# CGN – Cingulin in Homo sapiens [Q9P2M7] (entries 1 to 248 of 497)

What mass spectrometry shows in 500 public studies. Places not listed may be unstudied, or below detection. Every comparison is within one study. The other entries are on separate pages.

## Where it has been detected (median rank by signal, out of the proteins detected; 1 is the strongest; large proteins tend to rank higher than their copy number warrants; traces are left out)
• RERF-LC-KJ cells — no. 110 of 3300 (1 study)
• NCI-H1568 cells — no. 250 of 7200 (1 study)
• lung airway cells — no. 130 of 1500 (1 study)
• BeWo b30 cells — no. 220 of 4000 (1 study)
• embryoid bodies — no. 290 of 7200 (1 study)
• Huh7 cells (Homo sapiens with SARS coronavirus) — no. 340 of 6500 (1 study)
• Caco-2 cells (Homo sapiens with Severe acute respiratory syndrome coronavirus 2) — no. 320 of 5100 (4 studies, 140 to 480)
• RC-K8 cells — no. 420 of 7800 (1 study)
• Huh7 cells (Homo sapiens with MERS coronavirus) — no. 430 of 6900 (1 study)
• pancreatic tumor epithelium — no. 310 of 3200 (1 study)
• mammary xenograft tumor (Homo sapiens with Mus musculus) — no. 500 of 8100 (1 study)
• MCF7 and T47D cells — no. 480 of 7400 (1 study)
• ileal surface epithelium — no. 180 of 1100 (1 study)
• hESC-derived organoids — no. 550 of 7200 (1 study)
• pancreatic tumor stroma — no. 290 of 1900 (1 study)
• SU.86.86 cells — no. 590 of 7900 (1 study)
• pancreatic duct-like organoids — no. 480 of 5200 (2 studies, 300 to 670)
• LS1034 cells — no. 620 of 7900 (1 study)
• liver spheroids — no. 540 of 5900 (1 study)
• pancreatic neuroendocrine neoplasm — no. 610 of 7000 (1 study)
• Panc 10.05 cells — no. 550 of 5500 (1 study)
• Huh7 cells (Homo sapiens with Severe acute respiratory syndrome coronavirus 2) — no. 580 of 5900 (2 studies, 360 to 800)
• Calu-3 cells — no. 700 of 7400 (2 studies, 260 to 1100)
• PEO1 cells — no. 650 of 6300 (1 study)
• Hep3B2.1-7 cells — no. 670 of 6600 (1 study)
• luminal progenitor cells — no. 650 of 5800 (1 study)
• SNU-C5 cells (Homo sapiens with Escherichia coli) — no. 850 of 9100 (1 study)
• SNU-C5 cells — no. 800 of 8000 (1 study)
• Calu-3 cells (Homo sapiens with Severe acute respiratory syndrome coronavirus 2) — no. 790 of 7400 (4 studies, 380 to 2700)
• metastatic pancreatic ductal adenocarcinoma tumor — no. 790 of 7000 (1 study)
• tumor — no. 790 of 6200 (1 study)
• LNCaP AI cells — no. 840 of 6700 (1 study)
• kidney tubulointerstitium — no. 870 of 6800 (1 study)
• embryonic stem cells — no. 890 of 7100 (6 studies, 440 to 2600)
• colon goblet cells — no. 890 of 6800 (1 study)
• HaCaT cells (Homo sapiens with Human alphaherpesvirus 1) — no. 820 of 5800 (1 study)
• small airway — no. 580 of 2600 (1 study)
• kidney organoids — no. 700 of 3800 (2 studies, 240 to 1200)
• kidney tubules — no. 800 of 5000 (1 study)
• Caco-2 cells — no. 820 of 4900 (6 studies, 200 to 1800)
• Ishikawa cells — no. 980 of 6800 (1 study)
• honeycomb cyst airway — no. 720 of 3500 (1 study)
• OVCAR-3 cells — no. 1200 of 8700 (2 studies, 490 to 1800)
• epithelium overlying fibroblastic foci — no. 620 of 2500 (1 study)
• intestinal epithelial cell monolayers — no. 930 of 5500 (1 study)
• ovarian carcinoma — no. 840 of 4400 (1 study)
• pancreatic stellate cells — no. 820 of 4200 (1 study)
• HFFF-TERT fibroblasts (Homo sapiens with Human betaherpesvirus 5) — no. 1100 of 7800 (1 study)
• ileum — no. 760 of 3500 (1 study)
• KBM-7 cells — no. 1200 of 7500 (1 study)
• 2-cell embryo — no. 1100 of 6100 (1 study)
• HCCLM3 cells — no. 1000 of 5800 (1 study)
• induced hepatocytes — no. 1100 of 5900 (1 study)
• enteroids — no. 1100 of 6300 (1 study)
• metastatic tumor — no. 640 of 2100 (1 study)
• trophoblast stem cells — no. 1000 of 5200 (2 studies, 330 to 1700)
• pancreatic cancer cell lines — no. 840 of 3500 (1 study)
• exocrine pancreas parenchyma — no. 1100 of 5900 (1 study)
• JJN-3 cells — no. 1300 of 8400 (1 study)
• testis — no. 1200 of 5700 (1 study)
• induced pluripotent stem cells — no. 1300 of 7300 (18 studies, middle half 910 to 2100)
• VCaP cells — no. 1300 of 7100 (1 study)
• intestine — no. 750 of 2400 (2 studies, 630 to 870)
• blastocyst — no. 1200 of 5800 (1 study)
• ABC-1 cells — no. 900 of 3300 (1 study)
• germinal vesicle oocytes — no. 1200 of 6000 (1 study)
• MCF7-TR cells — no. 570 of 1300 (1 study)
• NCM460 cells — no. 580 of 1300 (1 study)
• kidney cortex — no. 1300 of 6200 (1 study)
• foreskin fibroblasts — no. 1600 of 9000 (1 study)
• H9 embryonic stem cells — no. 1100 of 4600 (1 study)
• RCC4 cells — no. 1300 of 6300 (1 study)
• ChiPS4 cells — no. 1000 of 3900 (1 study)
• nasal epithelium ALI culture — no. 1100 of 4300 (1 study)
• nasal epithelium ALI culture (Homo sapiens with Severe acute respiratory syndrome coronavirus 2) — no. 1100 of 4300 (1 study)
• esophagus — no. 1300 of 5800 (3 studies, 500 to 1600)
• OE33 cells — no. 1100 of 4600 (2 studies, 930 to 1400)
• pancreatic islets — no. 1200 of 4700 (3 studies, 330 to 2900)
• pancreatic tumor — no. 1500 of 7600 (3 studies, 960 to 1500)
• HPAF-II cells — no. 1100 of 3800 (2 studies)
• BT-20 cells — no. 1400 of 6000 (2 studies, 370 to 2400)
• MCF-7 cells — no. 1300 of 5400 (25 studies, middle half 740 to 2300)
• choroid plexus organoids — no. 1400 of 6300 (1 study)
• KM12L4a cells — no. 1300 of 5600 (1 study)
• low-grade serous ovarian carcinoma cell lines — no. 1300 of 5500 (1 study)
• pancreatic stroma — no. 810 of 2000 (1 study)
• hepatocytes — no. 1100 of 3500 (7 studies, 690 to 2000)
• gastric cancer cell lines — no. 1600 of 7500 (1 study)
• PL45 cells — no. 930 of 2500 (1 study)
• terminal ileum — no. 740 of 1500 (1 study)
• stem cell-derived cerebral organoids — no. 1400 of 5600 (1 study)
• MDA-MB-468 cells — no. 1500 of 6200 (4 studies, 1200 to 1900)
• AGS cells — no. 1400 of 5300 (3 studies, 1100 to 1800)
• HPAC cells — no. 1300 of 4300 (2 studies, 1200 to 1300)
• MFM223 and MDA-MB-231 cells — no. 1700 of 6900 (1 study)
• stem cell-derived islets — no. 1400 of 4700 (1 study)
• AsPC-1 cells — no. 1300 of 4000 (3 studies, 410 to 1400)
• 293T cells — no. 1800 of 7600 (1 study)
• SQ20B cells — no. 1100 of 3200 (1 study)
• colorectal cancer organoids — no. 1600 of 6200 (3 studies, 580 to 3200)
• proximal colon — no. 810 of 1600 (1 study)
• exocrine pancreas — no. 1600 of 5800 (2 studies, 1500 to 1600)
• intestinal organoid monolayers (Homo sapiens with microbial community) — no. 1600 of 6300 (1 study)
• 293T cells (Homo sapiens with Severe acute respiratory syndrome coronavirus 2) — no. 1800 of 7600 (1 study)
• transplanted colon organoids — no. 1400 of 4700 (1 study)
• NT2 cells — no. 1600 of 6100 (2 studies, 1500 to 1800)
• H441 cells — no. 1800 of 7600 (3 studies, 1100 to 2100)
• OV231 cells — no. 1800 of 7200 (1 study)
• 22Rv1 cells — no. 1600 of 5200 (7 studies, 300 to 3400)
• iPS cells — no. 1200 of 3400 (5 studies, 640 to 1300)
• OV81.2 cells — no. 1800 of 7200 (1 study)
• urothelial cells (Homo sapiens with BK polyomavirus) — no. 1900 of 7500 (1 study)
• hepatocyte spheroids — no. 1200 of 3200 (3 studies, 1000 to 2000)
• HT-29 cells — no. 1900 of 7500 (5 studies, 160 to 3300)
• colon — no. 1500 of 4400 (5 studies, 550 to 1900)
• DU145 cells — no. 1800 of 6200 (2 studies, 1500 to 2100)
• distal colon — no. 890 of 1600 (1 study)
• liver — no. 1600 of 4800 (15 studies, middle half 1200 to 1900)
• tumor interstitial fluid — no. 1100 of 2200 (1 study)
• T47D cells — no. 1600 of 5200 (6 studies, 640 to 2200)
• HaCaT cells — no. 1900 of 7100 (4 studies, 890 to 2300)
• Huh7 cells — no. 2000 of 7500 (8 studies, middle half 1400 to 2400)
• colon mucosa — no. 1400 of 3700 (4 studies, 840 to 1800)
• thrombus — no. 1100 of 2300 (1 study)
• C-33 A cells — no. 860 of 1400 (1 study)
• renal proximal tubular epithelial cells — no. 2000 of 7500 (1 study)
• urothelial cells — no. 2000 of 7500 (1 study)
• renal proximal tubular epithelial cells (Homo sapiens with BK polyomavirus) — no. 2100 of 7500 (1 study)
• naive pluripotent stem cells — no. 1600 of 4300 (1 study)
• iPSC-derived cardiomyocytes — no. 2200 of 8600 (2 studies, 1700 to 2800)
• pancreatic cancer cells — no. 1900 of 6300 (1 study)
• jejunal enterocytes — no. 1900 of 6200 (1 study)
• BT-549 cells — no. 1900 of 5900 (2 studies, 1800 to 1900)
• breast tumor — no. 1600 of 4400 (6 studies, 590 to 2600)
• TT cells — no. 2200 of 8100 (1 study)
• cardiac organoids — no. 2000 of 6600 (1 study)
• OECM-1 cells — no. 2100 of 6700 (1 study)
• LS180 cells — no. 2600 of 11000 (1 study)
• NCI-H1975 cells — no. 1400 of 3000 (1 study)
• Huh1 cells — no. 2000 of 5900 (2 studies, 1100 to 2800)
• HEK293 Flp-In cells — no. 2400 of 8400 (1 study)
• prostate cancer organoids — no. 2200 of 7100 (1 study)
• bronchial epithelial cells (Homo sapiens with Severe acute respiratory syndrome coronavirus 2) — no. 1900 of 5400 (1 study)
• cancer cell lines — no. 2200 of 6900 (2 studies, 1700 to 2700)
• Capan-2 cells — no. 1300 of 2400 (3 studies, 1200 to 1300)
• SNU-423 cells — no. 2100 of 6600 (1 study)
• iPSC-derived cardioids — no. 1800 of 4600 (1 study)
• colon organoids — no. 1500 of 3300 (3 studies, 950 to 2100)
• liver metastasis — no. 2300 of 7000 (1 study)
• ascending colon — no. 1300 of 2300 (1 study)
• SCC61 cells — no. 1600 of 3300 (1 study)
• jejunal mucosa — no. 2200 of 6400 (1 study)
• KYSE-270 cells — no. 2500 of 8300 (1 study)
• HCT-15 cells — no. 2100 of 5900 (2 studies, 1600 to 2700)
• iPSC-derived midbrain progenitor cells — no. 2300 of 6700 (1 study)
• CFPAC-1 cells — no. 1300 of 2200 (2 studies, 1200 to 1400)
• bronchial epithelial cells (Homo sapiens with Severe acute respiratory syndrome-related coronavirus) — no. 2100 of 5400 (1 study)
• stratum corneum — no. 1700 of 3500 (1 study)
• trophectoderm-like cells — no. 2700 of 8600 (1 study)
• kidney tubular epithelial cells — no. 2800 of 9200 (1 study)
• MOLT-4 cells — no. 2100 of 5000 (1 study)
• A431 cells — no. 2600 of 8000 (2 studies, 2400 to 2900)
• kidney — no. 2000 of 4500 (3 studies, 870 to 2400)
• SeAx cells — no. 1700 of 3500 (1 study)
• pancreas — no. 2200 of 5400 (4 studies, 560 to 3100)
• mammary epithelial and breast cancer cell lines — no. 2000 of 4300 (1 study)
• NCI-H2030 cells — no. 2200 of 5600 (2 studies, 1200 to 3200)
• KM12SM cells — no. 2400 of 6700 (1 study)
• iPSC-derived cardiomyocyte differentiation culture — no. 2000 of 4400 (1 study)
• HFFF2 cells (Homo sapiens with Human betaherpesvirus 5) — no. 2500 of 6800 (1 study)
• Burkitt lymphoma tumor — no. 2100 of 4900 (1 study)
• COR-L24 cells — no. 2800 of 8500 (1 study)
• 1321N1 cells — no. 3200 of 11000 (1 study)
• primary hepatocytes — no. 2200 of 5400 (2 studies, 1900 to 2600)
• lung — no. 1800 of 3400 (9 studies, middle half 1300 to 2000)
• 1411H cells — no. 1400 of 2100 (1 study)
• NIH:OVCAR-3 cells — no. 2100 of 4900 (1 study)
• SKOV3-IP1 cells — no. 2400 of 6300 (1 study)
• NCI-H929 cells — no. 2800 of 8500 (1 study)
• HCT116 cells — no. 2500 of 6700 (15 studies, middle half 2000 to 3400)
• patient-derived tumoroids — no. 2500 of 6600 (1 study)
• colorectal tumor — no. 2400 of 6100 (3 studies, 2100 to 3300)
• NALM-6 cells — no. 2800 of 8100 (1 study)
• ovarian tumor — no. 2800 of 7300 (3 studies, 1700 to 3800)
• colorectal adenoma — no. 2300 of 5200 (2 studies, 1900 to 2800)
• lung adenocarcinoma cells — no. 2800 of 7100 (2 studies, 1600 to 3900)
• EGI-1 cells — no. 2500 of 5800 (1 study)
• NCI-H292 cells — no. 2500 of 6000 (1 study)
• urinary bladder — no. 2200 of 4600 (1 study)
• keratinocytes — no. 2200 of 4300 (1 study)
• prostate cancer cells — no. 3000 of 8400 (2 studies, 2900 to 3200)
• JSQ-3 cells — no. 1900 of 3300 (1 study)
• skin — no. 2200 of 4300 (4 studies, 1400 to 3700)
• SW1463 cells — no. 3200 of 8600 (1 study)
• low-grade serous ovarian cancer cells — no. 2000 of 3400 (1 study)
• alveolar type 2 epithelial cells — no. 1700 of 2600 (1 study)
• KM12C cells — no. 2800 of 6800 (1 study)
• cerebral organoids — no. 2500 of 5100 (4 studies, 1600 to 3900)
• SW620 cells — no. 2900 of 6800 (3 studies, 2600 to 3300)
• adrenal gland — no. 2800 of 6300 (1 study)
• bronchial epithelial cells — no. 2400 of 4600 (2 studies, 2000 to 2700)
• lung tumor — no. 2400 of 4700 (3 studies, 2000 to 3100)
• DLD-1 cells — no. 2600 of 5600 (6 studies, 580 to 3200)
• SW480 cells — no. 3100 of 7900 (3 studies, 2000 to 5900)
• A549 cells — no. 3000 of 7100 (8 studies, middle half 1800 to 3700)
• iPSC-derived cardiac cells — no. 2900 of 6800 (1 study)
• Flp-In T-REx 293 cells — no. 3200 of 8300 (1 study)
• KM12 cells — no. 2600 of 5500 (2 studies, 2600 to 2700)
• prostate tumor orthograft (Homo sapiens with Mus musculus) — no. 2000 of 3000 (1 study)
• SK-BR-3 cells — no. 2700 of 5700 (2 studies, 2600 to 2800)
• iPSC-derived retinal pigment epithelium — no. 3100 of 7600 (1 study)
• iPSC-derived neurons — no. 2800 of 5700 (2 studies, 1700 to 3800)
• PC-3 cells — no. 2800 of 5800 (4 studies, 500 to 6000)
• HMy2.C1R cells — no. 3300 of 7700 (1 study)
• MDA-MB-231 cells — no. 3000 of 6500 (6 studies, 1400 to 5200)
• SK-MEL-28 cells — no. 3900 of 11000 (1 study)
• U2OS cells — no. 3300 of 7400 (9 studies, middle half 3200 to 3800)
• HEK293T cells — no. 3200 of 7200 (17 studies, middle half 2600 to 4800)
• T2 cells — no. 2600 of 4700 (1 study)
• KCNR cells — no. 3600 of 8700 (1 study)
• cultured cancer cells — no. 3500 of 8300 (1 study)
• hCMEC/D3 cells — no. 2200 of 3200 (1 study)
• T-REx-293 cells — no. 3300 of 7100 (2 studies, 3100 to 3400)
• HEK293 cells — no. 3400 of 7100 (26 studies, middle half 2500 to 4200)
• A549 cells (Homo sapiens with Simian adenovirus Y25 with Severe acute respiratory syndrome coronavirus 2) — no. 3200 of 6400 (1 study)
• Jurkat cells — no. 3300 of 6700 (10 studies, middle half 2900 to 4200)
• placenta barrier model — no. 3400 of 7000 (1 study)
• PNT1A cells — no. 2900 of 5300 (1 study)
• QH cells — no. 2400 of 3500 (1 study)
• lentoid bodies — no. 3800 of 8700 (1 study)
• fibroblasts (Homo sapiens with human cytomegalovirus) — no. 3300 of 6600 (1 study)
• Mast97 cells — no. 3800 of 8700 (1 study)
• EBC-1 cells — no. 2900 of 5000 (2 studies, 1900 to 3900)
• A549-hACE2 cells — no. 3400 of 6700 (1 study)
• MAST109 cells — no. 3900 of 8700 (1 study)
• CaOV3 cells — no. 3000 of 5000 (1 study)
• monocyte-derived mature dendritic cells — no. 2600 of 3800 (1 study)
• mature monocyte-derived dendritic cells (Homo sapiens with human herpesvirus 1) — no. 2600 of 3800 (1 study)
• A549-hACE2 cells (Homo sapiens with Severe acute respiratory syndrome coronavirus 2) — no. 3500 of 6700 (1 study)
• pluripotent stem cells — no. 3300 of 5600 (1 study)
• Merkel cell carcinoma xenograft tumor (Homo sapiens with Mus musculus) — no. 4500 of 11000 (1 study)
• H1299 cells — no. 3800 of 7500 (2 studies, 2700 to 4900)
• glioblastoma cells — no. 4100 of 8700 (2 studies, 2100 to 6000)
• jejunal enteroids — no. 3600 of 6700 (1 study)
• skin organoid epidermis — no. 3700 of 7100 (1 study)
• IGROV1 cells — no. 3200 of 5200 (1 study)
• MCF10A cells — no. 3600 of 6800 (4 studies, 1700 to 3800)
• HCC1937 cells — no. 2800 of 4100 (1 study)